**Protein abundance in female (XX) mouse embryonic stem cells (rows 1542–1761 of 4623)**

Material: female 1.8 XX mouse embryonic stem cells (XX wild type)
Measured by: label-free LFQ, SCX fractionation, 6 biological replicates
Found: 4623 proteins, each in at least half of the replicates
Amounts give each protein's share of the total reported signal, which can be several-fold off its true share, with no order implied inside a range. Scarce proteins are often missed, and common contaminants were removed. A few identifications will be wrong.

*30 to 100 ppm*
Iron-sulfur clusters transporter ABCB7, mitochondrial (Abcb7); Fatty acid CoA ligase Acsl3 (Acsl3); UDP-N-acetylglucosamine transferase subunit ALG13 (Alg13); Annexin A11 (Anxa11); Armadillo repeat-containing protein 10 (Armc10); Bromodomain adjacent to zinc finger domain protein 2A (Baz2a); Pre-mRNA-splicing factor SPF27 (Bcas2); Branched-chain-amino-acid aminotransferase, mitochondrial (Bcat2); BH3-interacting domain death agonist (Bid); Bromodomain PHD finger transcription factor (Bptf); Caspase-3 (Casp3); Catalase (Cat); Coiled-coil domain-containing protein 124 (Ccdc124); Translation initiation factor eIF2 assembly protein (Cdc123); Ubiquitin-conjugating enzyme E2 R1 (Cdc34).
Cell division cycle-associated protein 2 (Cdca2); Borealin (Cdca8); Centromere protein F (Cenpf); Centrosomal protein of 55 kDa (Cep55); Chromodomain-helicase-DNA-binding protein 1 (Chd1); Chromatin target of PRMT1 protein (Chtop); Protein CIP2A (Cip2a); Cytoskeleton-associated protein 2 (Ckap2); CLIP-associating protein 1 (Clasp1); ATP-dependent clpX-like chaperone, mitochondrial (Clpx); Cytochrome c oxidase assembly factor 7 (Coa7); Procollagen galactosyltransferase 1 (Colgalt1); Coatomer subunit epsilon (Cope); COP9 signalosome complex subunit 7a (Cops7a); Cleavage and polyadenylation specificity factor subunit 3 (Cpsf3).
Casein kinase I isoform alpha (Csnk1a1); Casein kinase II subunit alpha' (Csnk2a2); RNA polymerase-associated protein CTR9 homolog (Ctr9); Cytochrome c, somatic (Cycs); Cytoplasmic FMR1-interacting protein 1 (Cyfip1); Drebrin-like protein (Dbnl); DDB1- and CUL4-associated factor 1 (Dcaf1); dCTP pyrophosphatase 1 (Dctpp1); ATP-dependent RNA helicase DDX3Y (Ddx3y); Probable ATP-dependent RNA helicase DDX41 (Ddx41); ATP-dependent RNA helicase DDX54 (Ddx54); ATP-dependent DNA/RNA helicase DHX36 (Dhx36); Death-inducer obliterator 1 (Dido1); DnaJ homolog subfamily A member 3, mitochondrial (Dnaja3); DnaJ homolog subfamily B member 11 (Dnajb11).
Dynamin-2 (Dnm2); DNA (cytosine-5)-methyltransferase 3B (Dnmt3b); Aspartyl aminopeptidase (Dnpep); Zinc finger protein ubi-d4 (Dpf2); Dihydropyrimidinase-related protein 2 (Dpysl2); Developmentally-regulated GTP-binding protein 2 (Drg2); Cytoplasmic dynein 1 intermediate chain 2 (Dync1i2); Elongation factor-like GTPase 1 (Efl1); Translation initiation factor eIF2B subunit delta (Eif2b4); ER membrane protein complex subunit 8 (Emc8); Echinoderm microtubule-associated protein-like 4 (Eml4); Enolase-phosphatase E1 (Enoph1); Bifunctional epoxide hydrolase 2 (Ephx2); Endoplasmic reticulum resident protein 44 (Erp44); N-acetyltransferase ESCO2 (Esco2).
Histone-lysine N-methyltransferase EZH2 (Ezh2); Protein FAM98B (Fam98b); F-box only protein 22 (Fbxo22); FYVE, RhoGEF and PH domain-containing protein 1 (Fgd1); Protein FRG1 (Frg1); GA-binding protein alpha chain (Gabpa); GRIP and coiled-coil domain-containing protein 2 (Gcc2); Glycerol kinase (Gk); Glutamine synthetase (Glul); Guanine nucleotide-binding protein-like 1 (Gnl1); Golgin B1 (Golgb1); Glutathione peroxidase 1 (Gpx1); Glutathione S-transferase Mu 1 (Gstm1); General transcription factor IIF subunit 2 (Gtf2f2); GTP-binding protein 1 (Gtpbp1).
E3 ubiquitin-protein ligase HERC2 (Herc2); Heme oxygenase 1 (Hmox1); Inositol monophosphatase 1 (Impa1); Protein Jade-1 (Jade1); Protein Jumonji (Jarid2); Kinesin-like protein KIF15 (Kif15); Kinesin-like protein KIF20A (Kif20a); Kelch-like protein 13 (Klhl13); Lysosome-associated membrane glycoprotein 1 (Lamp1); Mitochondrial proton/calcium exchanger protein (Letm1); Protein lin-7 homolog C (Lin7c); Protein ERGIC-53 (Lman1); Vesicular integral-membrane protein VIP36 (Lman2); Lamin-B2 (Lmnb2); Lymphocyte antigen 75 (Ly75).
RNA N(6)-adenosine-methyltransferase METTL16 (Mettl16); MAX gene-associated protein (Mga); Malectin (Mlec); CDK-activating kinase assembly factor MAT1 (Mnat1); 3-mercaptopyruvate sulfurtransferase (Mpst); Double-strand break repair protein MRE11 (Mre11); MORF4 family-associated protein 1 (Mrfap1); Methylthioribose-1-phosphate isomerase (Mri1); Large ribosomal subunit protein uL1m (Mrpl1); Large ribosomal subunit protein uL11m (Mrpl11); Small ribosomal subunit protein mS23 (Mrps23); N-myc proto-oncogene protein (Mycn); Nucleus accumbens-associated protein 1 (Nacc1); NEDD8-activating enzyme E1 regulatory subunit (Nae1); NADH dehydrogenase [ubiquinone] 1 alpha subcomplex subunit 8 (Ndufa8).
Acyl carrier protein, mitochondrial (Ndufab1); NADH dehydrogenase [ubiquinone] 1 beta subcomplex subunit 10 (Ndufb10); NADH dehydrogenase [ubiquinone] flavoprotein 1, mitochondrial (Ndufv1); NFU1 iron-sulfur cluster scaffold homolog, mitochondrial (Nfu1); Nidogen-2 (Nid2); Notchless protein homolog 1 (Nle1); Nucleolar complex protein 4 homolog (Noc4l); Nucleolar protein 6 (Nol6); H/ACA ribonucleoprotein complex subunit 3 (Nop10); Ribosome biogenesis protein NSA2 homolog (Nsa2); Histone-lysine N-methyltransferase, H3 lysine-36 specific (Nsd1); Nuclear pore complex protein Nup160 (Nup160); Nucleoporin Nup43 (Nup43); Ornithine aminotransferase, mitochondrial (Oat); Protein O-GlcNAcase (Oga).
Dynamin-like GTPase OPA1, mitochondrial (Opa1); Origin recognition complex subunit 1 (Orc1); tRNA N6-adenosine threonylcarbamoyltransferase (Osgep); Poly(A) polymerase alpha (Papola); Poly(A)-specific ribonuclease PARN (Parn); Choline-phosphate cytidylyltransferase B (Pcyt1b); 2',5'-phosphodiesterase 12 (Pde12); Sister chromatid cohesion protein PDS5 homolog B (Pds5b); Peroxisomal targeting signal 1 receptor (Pex5); PHD finger-like domain-containing protein 5A (Phf5a); Phosphatidylinositol-binding clathrin assembly protein (Picalm); Pirin (Pir); Phosphatidylinositol transfer protein alpha isoform (Pitpna); 1-phosphatidylinositol 4,5-bisphosphate phosphodiesterase beta-3 (Plcb3); Pleiotropic regulator 1 (Plrg1).
Polyribonucleotide nucleotidyltransferase 1, mitochondrial (Pnpt1); DNA polymerase alpha subunit B (Pola2); DNA polymerase delta subunit 2 (Pold2); DNA polymerase delta subunit 3 (Pold3); DNA-directed RNA polymerase II subunit RPB3 (Polr2c); Suppressor of SWI4 1 homolog (Ppan); Peptidyl-prolyl cis-trans isomerase G (Ppig); Serine/threonine-protein phosphatase PP1-gamma catalytic subunit (Ppp1cc); Nuclear inhibitor of protein phosphatase 1 (Ppp1r8); Serine/threonine-protein phosphatase 5 (Ppp5c); DNA primase small subunit (Prim1); Protein PRRC2A (Prrc2a); Phosphoserine phosphatase (Psph); Peptidyl-tRNA hydrolase 2, mitochondrial (Ptrh2); Pumilio homolog 1 (Pum1).
Pseudouridylate synthase 7 homolog (Pus7); Periodic tryptophan protein 2 homolog (Pwp2); Uncharacterized protein C11orf98 homolog (Q9D937); Transcriptional regulator QRICH1 (Qrich1); Ras-related protein Rab-1B (Rab1b); DNA repair protein RAD50 (Rad50); Ribonucleoprotein PTB-binding 1 (Raver1); RNA-binding protein 10 (Rbm10); RNA-binding protein 34 (Rbm34); Replication factor C subunit 5 (Rfc5); Ribonuclease H2 subunit A (Rnaseh2a); Ribulose-phosphate 3-epimerase (Rpe); Ribosomal protein eL22-like 1 (Rpl22l1); Ribosomal RNA processing protein 1 homolog A (Rrp1); Deoxynucleoside triphosphate triphosphohydrolase SAMHD1 (Samhd1).
Sec1 family domain-containing protein 1 (Scfd1); Vesicle-trafficking protein SEC22b (Sec22b); Translocation protein SEC63 homolog (Sec63); Histone-lysine N-methyltransferase SETDB1 (Setdb1); Splicing factor 3A subunit 2 (Sf3a2); Endophilin-A2 (Sh3gl1); NAD-dependent protein deacetylase sirtuin-1 (Sirt1); Monocarboxylate transporter 1 (Slc16a1); Neutral amino acid transporter B(0) (Slc1a5); Sphingomyelin phosphodiesterase 4 (Smpd4); Sorting nexin-1 (Snx1); Sorting nexin-6 (Snx6); Signal recognition particle 14 kDa protein (Srp14); Signal recognition particle receptor subunit beta (Srprb); Serine/arginine-rich splicing factor 9 (Srsf9).
Signal transducer and activator of transcription 1 (Stat1); E3 ubiquitin-protein ligase CHIP (Stub1); DNA repair protein SWI5 homolog (Swi5); Symplekin (Sympk); Transforming acidic coiled-coil-containing protein 3 (Tacc3); Transcription initiation factor TFIID subunit 7 (Taf7); Protein TASOR (Tasor); Methylcytosine dioxygenase TET1 (Tet1); Testis-expressed protein 10 (Tex10); TFG protein (Tfg); Protein-glutamine gamma-glutamyltransferase 2 (Tgm2); Thymocyte nuclear protein 1 (Thyn1); Nucleolysin TIAR (Tial1); Mitochondrial import inner membrane translocase subunit Tim9 (Timm9); Triokinase/FMN cyclase (Tkfc).
Tropomodulin-3 (Tmod3); Transportin-3 (Tnpo3); E3 ubiquitin-protein ligase TRIM33 (Trim33); tRNA (uracil-5-)-methyltransferase homolog A (Trmt2a); TSC22 domain family protein 1 (Tsc22d1); Elongation factor Ts, mitochondrial (Tsfm); Tetratricopeptide repeat protein 27 (Ttc27); Tubulin--tyrosine ligase-like protein 12 (Ttll12); Thioredoxin domain-containing protein 9 (Txndc9); (E3-independent) E2 ubiquitin-conjugating enzyme UBE2O (Ube2o); Ubiquitin-conjugating enzyme E2 S (Ube2s); Ubiquitin-protein ligase E3A (Ube3a); Ubiquitin-like protein 4A (Ubl4a); UBX domain-containing protein 7 (Ubxn7); Uridine-cytidine kinase 2 (Uck2).
Ubiquitin carboxyl-terminal hydrolase 4 (Usp4); U3 small nucleolar RNA-associated protein 14 homolog B (Utp14b); Wings apart-like protein homolog (Wapl); Pre-mRNA-splicing regulator WTAP (Wtap); Exportin-7 (Xpo7); Tyrosine-protein kinase Yes (Yes1); ATP-dependent zinc metalloprotease YME1L1 (Yme1l1); YTH domain-containing family protein 3 (Ythdf3); BUB3-interacting and GLEBS motif-containing protein ZNF207 (Znf207); Outer kinetochore KNL1 complex subunit ZWINT (Zwint).